AT4g39510/F23K16_140 (CYP96A12) in Arabidopsis thaliana

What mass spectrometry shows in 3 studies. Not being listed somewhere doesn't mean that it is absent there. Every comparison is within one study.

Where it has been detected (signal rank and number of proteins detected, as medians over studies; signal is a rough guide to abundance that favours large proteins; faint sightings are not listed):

  seed  #4500 of 7800 (1 study)
  whole plant  #6500 of 10000 (1 study)

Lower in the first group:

  seeds of Arabidopsis thaliana accession Cvi-0 | imbibed (48 h) vs after-ripened seeds, monosomal fraction | 2.7x (n=3)